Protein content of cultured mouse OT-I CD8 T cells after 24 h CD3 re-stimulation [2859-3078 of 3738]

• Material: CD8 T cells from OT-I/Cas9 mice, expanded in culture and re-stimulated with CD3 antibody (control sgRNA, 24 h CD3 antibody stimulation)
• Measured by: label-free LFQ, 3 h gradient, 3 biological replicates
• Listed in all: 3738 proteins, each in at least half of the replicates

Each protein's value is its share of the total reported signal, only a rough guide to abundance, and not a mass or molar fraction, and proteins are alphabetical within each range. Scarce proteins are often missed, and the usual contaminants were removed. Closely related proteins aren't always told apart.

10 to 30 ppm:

| gene | accession | protein |
| --- | --- | --- |
| Acbd6 | Q9D061 | Acyl-CoA-binding domain-containing protein 6 |
| Acp5 | Q05117 | Tartrate-resistant acid phosphatase type 5 |
| Acyp1 | P56376 | Acylphosphatase-1 |
| Adprs | Q8CG72 | ADP-ribosylhydrolase ARH3 |
| Aebp2 | Q9Z248 | Zinc finger protein AEBP2 |
| Aim2 | Q91VJ1 | Interferon-inducible protein AIM2 |
| Akap1 | O08715 | A-kinase anchor protein 1, mitochondrial |
| Aldh16a1 | Q571I9 | Aldehyde dehydrogenase family 16 member A1 |
| Amfr | Q9R049 | E3 ubiquitin-protein ligase AMFR |
| Ap1g1 | P22892 | AP-1 complex subunit gamma-1 |
| Ap1g2 | O88512 | AP-1 complex subunit gamma-like 2 |
| Ap3b1 | Q9Z1T1 | AP-3 complex subunit beta-1 |
| Arap2 | Q8BZ05 | Arf-GAP with Rho-GAP domain, ANK repeat and PH domain-containing protein 2 |
| Arid2 | E9Q7E2 | AT-rich interactive domain-containing protein 2 |
| Arl6ip4 | Q9JM93 | ADP-ribosylation factor-like protein 6-interacting protein 4 |
| Arl6ip5 | Q8R5J9 | PRA1 family protein 3 |
| Atg5 | Q99J83 | Autophagy protein 5 |
| Atxn2 | O70305 | Ataxin-2 |
| Aven | Q9D9K3 | Cell death regulator Aven |
| Batf | O35284 | Basic leucine zipper transcriptional factor ATF-like |
| Bcl2l11 | O54918 | Bcl-2-like protein 11 |
| Bloc1s1 | O55102 | Biogenesis of lysosome-related organelles complex 1 subunit 1 |
| Btf3l4 | Q9CQH7 | Transcription factor BTF3 homolog 4 |
| C1qbp | O35658 | Complement component 1 Q subcomponent-binding protein, mitochondrial |
| Casp1 | P29452 | Caspase-1 |
| Cc2d1a | Q8K1A6 | Coiled-coil and C2 domain-containing protein 1A |
| Cd2 | P08920 | T-cell surface antigen CD2 |
| Cd8b | P10300 | T-cell surface glycoprotein CD8 beta chain |
| Cdc34 | Q8CFI2 | Ubiquitin-conjugating enzyme E2 R1 |
| Cep43 | Q66JX5 | Centrosomal protein 43 |
| Cic | Q924A2 | Protein capicua homolog |
| Cirbp | P60824 | Cold-inducible RNA-binding protein |
| Ckb | Q04447 | Creatine kinase B-type |
| Clasp1 | Q80TV8 | CLIP-associating protein 1 |
| Cmss1 | Q9CZT6 | Protein CMSS1 |
| Cnn3 | Q9DAW9 | Calponin-3 |
| Coa6 | Q8BGD8 | Cytochrome c oxidase assembly factor 6 homolog |
| Cops7a | Q9CZ04 | COP9 signalosome complex subunit 7a |
| Ctr9 | Q62018 | RNA polymerase-associated protein CTR9 homolog |
| Ctu2 | Q3U308 | Cytoplasmic tRNA 2-thiolation protein 2 |
| Cwf19l1 | Q8CI33 | CWF19-like protein 1 |
| Dap3 | Q9ER88 | Small ribosomal subunit protein mS29 |
| Daxx | O35613 | Death domain-associated protein 6 |
| Dctn5 | Q9QZB9 | Dynactin subunit 5 |
| Ddx49 | Q4FZF3 | Probable ATP-dependent RNA helicase DDX49 |
| Dgcr8 | Q9EQM6 | Microprocessor complex subunit DGCR8 |
| Dnaaf5 | B9EJR8 | Dynein axonemal assembly factor 5 |
| Dpp4 | P28843 | Dipeptidyl peptidase 4 |
| Ecd | Q9CS74 | Protein ecdysoneless homolog |
| Eci2 | Q9WUR2 | Enoyl-CoA delta isomerase 2 |
| Eif3m | Q99JX4 | Eukaryotic translation initiation factor 3 subunit M |
| Eif4enif1 | Q9EST3 | Eukaryotic translation initiation factor 4E transporter |
| Ep400 | Q8CHI8 | E1A-binding protein p400 |
| Etfdh | Q921G7 | Electron transfer flavoprotein-ubiquinone oxidoreductase, mitochondrial |
| Faim | Q9WUD8 | Fas apoptotic inhibitory molecule 1 |
| Fam114a2 | Q8VE88 | Protein FAM114A2 |
| Fam32a | Q9CR80 | Protein FAM32A |
| Fam76a | Q922G2 | Protein FAM76A |
| Fcf1 | Q9CTH6 | rRNA-processing protein FCF1 homolog |
| Fcho1 | Q8K285 | F-BAR domain only protein 1 |
| Flnb | Q80X90 | Filamin-B |
| Gabarapl2 | P60521 | Gamma-aminobutyric acid receptor-associated protein-like 2 |
| Gabpb2 | P81069 | GA-binding protein subunit beta-2 |
| Gale | Q8R059 | UDP-glucose 4-epimerase |
| Gcc1 | Q9D4H2 | GRIP and coiled-coil domain-containing protein 1 |
| Gem | P55041 | GTP-binding protein GEM |
| Gemin6 | Q9CX53 | Gem-associated protein 6 |
| Gfer | P56213 | FAD-linked sulfhydryl oxidase ALR |
| Gmeb2 | P58929 | Glucocorticoid modulatory element-binding protein 2 |
| Gmppa | Q922H4 | Mannose-1-phosphate guanylyltransferase regulatory subunit alpha |
| Gne | Q91WG8 | Bifunctional UDP-N-acetylglucosamine 2-epimerase/N-acetylmannosamine kinase |
| Gns | Q8BFR4 | N-acetylglucosamine-6-sulfatase |
| Gramd4 | Q8CB44 | GRAM domain-containing protein 4 |
| Grsf1 | Q8C5Q4 | G-rich sequence factor 1 |
| Gsk3a | Q2NL51 | Glycogen synthase kinase-3 alpha |
| Gtf3c5 | Q8R2T8 | General transcription factor 3C polypeptide 5 |
| Helz2 | E9QAM5 | 3'-5' exoribonuclease HELZ2 |
| Hscb | Q8K3A0 | Iron-sulfur cluster co-chaperone protein HscB |
| Hsd17b8 | P50171 | (3R)-3-hydroxyacyl-CoA dehydrogenase |
| Hspa4l | P48722 | Heat shock 70 kDa protein 4L |
| Icos | Q9WVS0 | Inducible T-cell costimulator |
| Idh2 | P54071 | Isocitrate dehydrogenase [NADP], mitochondrial |
| Ifi204 | P0DOV2 | Interferon-activable protein 204 |
| Il2rb | P16297 | Interleukin-2 receptor subunit beta |
| Ilvbl | Q8BU33 | 2-hydroxyacyl-CoA lyase 2 |
| Inip | Q3TXT3 | SOSS complex subunit C |
| Ints14 | Q8R3P6 | Integrator complex subunit 14 |
| Ints3 | Q7TPD0 | Integrator complex subunit 3 |
| Ints4 | Q8CIM8 | Integrator complex subunit 4 |
| Irf2bp1 | Q8R3Y8 | Interferon regulatory factor 2-binding protein 1 |
| Itpr3 | P70227 | Inositol 1,4,5-trisphosphate-gated calcium channel ITPR3 |
| Jak1 | P52332 | Tyrosine-protein kinase JAK1 |
| Kdm2a | P59997 | Lysine-specific demethylase 2A |
| Kif20a | P97329 | Kinesin-like protein KIF20A |
| Kif3b | Q61771 | Kinesin-like protein KIF3B |
| Klf13 | Q9JJZ6 | Krueppel-like factor 13 |
| Lamtor1 | Q9CQ22 | Ragulator complex protein LAMTOR1 |
| Lman2 | Q9DBH5 | Vesicular integral-membrane protein VIP36 |
| Lypla1 | P97823 | Acyl-protein thioesterase 1 |
| Lyrm4 | Q8K215 | LYR motif-containing protein 4 |
| Map1lc3b | Q9CQV6 | Microtubule-associated protein 1 light chain 3 beta |
| Map3k7 | Q62073 | Mitogen-activated protein kinase kinase kinase 7 |
| Map4k4 | P97820 | Mitogen-activated protein kinase kinase kinase kinase 4 |
| Mcl1 | P97287 | Induced myeloid leukemia cell differentiation protein Mcl-1 homolog |
| Med17 | Q8VCD5 | Mediator of RNA polymerase II transcription subunit 17 |
| Med29 | Q9DB91 | Mediator of RNA polymerase II transcription subunit 29 |
| Med4 | Q9CQA5 | Mediator of RNA polymerase II transcription subunit 4 |
| Memo1 | Q91VH6 | Protein MEMO1 |
| Mettl3 | Q8C3P7 | N(6)-adenosine-methyltransferase catalytic subunit METTL3 |
| Mlf2 | Q99KX1 | Myeloid leukemia factor 2 |
| Mpst | Q99J99 | 3-mercaptopyruvate sulfurtransferase |
| Mrpl14 | Q9D1I6 | Large ribosomal subunit protein uL14m |
| Mrpl17 | Q9D8P4 | Large ribosomal subunit protein bL17m |
| Mrpl45 | Q9D0Q7 | Large ribosomal subunit protein mL45 |
| Mrpl51 | Q9CPY1 | Large ribosomal subunit protein mL51 |
| Mrps18a | Q99N85 | Large ribosomal subunit protein mL66 |
| Mrps31 | Q61733 | Small ribosomal subunit protein mS31 |
| Msi2 | Q920Q6 | RNA-binding protein Musashi homolog 2 |
| Mtarc2 | Q922Q1 | Mitochondrial amidoxime reducing component 2 |
| Mtmr3 | Q8K296 | Phosphatidylinositol-3,5-bisphosphate 3-phosphatase MTMR3 |
| Naa30 | Q8CES0 | N-alpha-acetyltransferase 30 |
| Ncdn | Q9Z0E0 | Neurochondrin |
| Ncstn | P57716 | Nicastrin |
| Ndrg3 | Q9QYF9 | Protein NDRG3 |
| Necap2 | Q9D1J1 | Adaptin ear-binding coat-associated protein 2 |
| Nenf | Q9CQ45 | Neudesin |
| Nit2 | Q9JHW2 | Omega-amidase NIT2 |
| Nkap/Nkapl | Q9D0F4 | NF-kappa-B-activating protein |
| Nle1 | Q8VEJ4 | Notchless protein homolog 1 |
| Notch2 | O35516 | Neurogenic locus notch homolog protein 2 |
| Ntmt1 | Q8R2U4 | N-terminal Xaa-Pro-Lys N-methyltransferase 1 |
| Orc1 | Q9Z1N2 | Origin recognition complex subunit 1 |
| Pals2 | Q9JLB0 | Protein PALS2 |
| Paox | Q8C0L6 | Peroxisomal N(1)-acetyl-spermine/spermidine oxidase |
| Pcbd2 | Q9CZL5 | Pterin-4-alpha-carbinolamine dehydratase 2 |
| Pcid2 | Q8BFV2 | PCI domain-containing protein 2 |
| Pcm1 | Q9R0L6 | Pericentriolar material 1 protein |
| Pdcd2 | P46718 | Programmed cell death protein 2 |
| Pelo | Q80X73 | Protein pelota homolog |
| Pepd | Q11136 | Xaa-Pro dipeptidase |
| Pik3ap1 | Q9EQ32 | Phosphoinositide 3-kinase adapter protein 1 |
| Pik3cd | O35904 | Phosphatidylinositol 4,5-bisphosphate 3-kinase catalytic subunit delta isoform |
| Pip4k2b | Q80XI4 | Phosphatidylinositol 5-phosphate 4-kinase type-2 beta |
| Plekhf2 | Q91WB4 | Pleckstrin homology domain-containing family F member 2 |
| Plod2 | Q9R0B9 | Procollagen-lysine,2-oxoglutarate 5-dioxygenase 2 |
| Pold2 | O35654 | DNA polymerase delta subunit 2 |
| Polr1f | Q78WZ7 | DNA-directed RNA polymerase I subunit RPA43 |
| Ppp1r12c | Q3UMT1 | Protein phosphatase 1 regulatory subunit 12C |
| Ppp3ca | P63328 | Protein phosphatase 3 catalytic subunit alpha |
| Prkcd | P28867 | Protein kinase C delta type |
| Prkd2 | Q8BZ03 | Serine/threonine-protein kinase D2 |
| Prmt7 | Q922X9 | Protein arginine N-methyltransferase 7 |
| Prorsd1 | Q9D820 | Prolyl-tRNA synthetase associated domain-containing protein 1 |
| Prrc1 | Q3UPH1 | Protein PRRC1 |
| Prrc2b | Q7TPM1 | Protein PRRC2B |
| Ptgr2 | Q8VDQ1 | Prostaglandin reductase 2 |
| Q8K039 | Q8K039 | Uncharacterized protein KIAA1143 homolog |
| Q8R3Y5 | Q8R3Y5 | Uncharacterized protein C19orf47 homolog |
| Rab1b | Q9D1G1 | Ras-related protein Rab-1B |
| Rab5a | Q9CQD1 | Ras-related protein Rab-5A |
| Rabgef1 | Q9JM13 | Rab5 GDP/GTP exchange factor |
| Rala | P63321 | Ras-related protein Ral-A |
| Rcor1 | Q8CFE3 | REST corepressor 1 |
| Rex1bd | Q9CYZ6 | Required for excision 1-B domain-containing protein |
| Rfc5 | Q9D0F6 | Replication factor C subunit 5 |
| Rftn1 | Q6A0D4 | Raftlin |
| Rheb | Q921J2 | GTP-binding protein Rheb |
| Samm50 | Q8BGH2 | Sorting and assembly machinery component 50 homolog |
| Selenof | Q9ERR7 | Selenoprotein F |
| Setd2 | E9Q5F9 | Histone-lysine N-methyltransferase SETD2 |
| Sfxn3 | Q91V61 | Sideroflexin-3 |
| Sgpl1 | Q8R0X7 | Sphingosine-1-phosphate lyase 1 |
| Sinhcaf | Q8C8M1 | SIN3-HDAC complex-associated factor |
| Slc39a7 | Q31125 | Zinc transporter SLC39A7 |
| Slmap | Q3URD3 | Sarcolemmal membrane-associated protein |
| Smc5 | Q8CG46 | Structural maintenance of chromosomes protein 5 |
| Smn1 | P97801 | Survival motor neuron protein |
| Smyd5 | Q3TYX3 | Protein-lysine N-trimethyltransferase SMYD5 |
| Snapin | Q9Z266 | SNARE-associated protein Snapin |
| Sppl2a | Q9JJF9 | Signal peptide peptidase-like 2A |
| Ss18 | Q62280 | Protein SSXT |
| Ssna1 | Q9JJ94 | Microtubule nucleation factor SSNA1 |
| Stau1 | Q9Z108 | Double-stranded RNA-binding protein Staufen homolog 1 |
| Sugp1 | Q8CH02 | SURP and G-patch domain-containing protein 1 |
| Sumf2 | Q8BPG6 | Inactive C-alpha-formylglycine-generating enzyme 2 |
| Sun1 | Q9D666 | SUN domain-containing protein 1 |
| Synrg | Q5SV85 | Synergin gamma |
| Tdrd3 | Q91W18 | Tudor domain-containing protein 3 |
| Tent4b | Q68ED3 | Terminal nucleotidyltransferase 4B |
| Tia1 | P52912 | Cytotoxic granule associated RNA binding protein TIA1 |
| Tkfc | Q8VC30 | Triokinase/FMN cyclase |
| Tmem43 | Q9DBS1 | Transmembrane protein 43 |
| Tnfaip3 | Q60769 | Tumor necrosis factor alpha-induced protein 3 |
| Tnip2 | Q99JG7 | TNFAIP3-interacting protein 2 |
| Trappc3 | O55013 | Trafficking protein particle complex subunit 3 |
| Triap1 | Q9D8Z2 | TP53-regulated inhibitor of apoptosis 1 |
| Trim16 | Q99PP9 | Tripartite motif-containing protein 16 |
| Trim34a | Q99PP6 | E3 ubiquitin-protein ligase TRIM34A |
| Trip13 | Q3UA06 | Pachytene checkpoint protein 2 homolog |
| Trmt1 | Q3TX08 | tRNA (guanine(26)-N(2))-dimethyltransferase |
| Tsnax | Q9QZE7 | Translin-associated protein X |
| Ttc33 | Q9D6K7 | Tetratricopeptide repeat protein 33 |
| Ttc9c | Q810A3 | Tetratricopeptide repeat protein 9C |
| Tubg1/Tubg2 | P83887 | Tubulin gamma-1 chain |
| Tut4 | B2RX14 | Terminal uridylyltransferase 4 |
| Ube2g2 | P60605 | Ubiquitin-conjugating enzyme E2 G2 |
| Ubr7 | Q8BU04 | Putative E3 ubiquitin-protein ligase UBR7 |
| Uri1 | Q3TLD5 | Unconventional prefoldin RPB5 interactor |
| Usp15 | Q8R5H1 | Ubiquitin carboxyl-terminal hydrolase 15 |
| Usp39 | Q3TIX9 | Ubiquitin carboxyl-terminal hydrolase 39 |
| Vcl | Q64727 | Vinculin |
| Vps45 | P97390 | Vacuolar protein sorting-associated protein 45 |
| Wdr37 | Q8CBE3 | WD repeat-containing protein 37 |
| Wdr73 | Q9CWR1 | Integrator complex assembly factor WDR73 |
| Wiz | O88286 | Protein Wiz |
| Xaf1 | Q5NBU8 | XIAP-associated factor 1 |
| Xpo7 | Q9EPK7 | Exportin-7 |
| Zgpat | Q8VDM1 | Zinc finger CCCH-type with G patch domain-containing protein |
| Znf326 | O88291 | DBIRD complex subunit ZNF326 |
| Znf512 | Q69Z99 | Zinc finger protein 512 |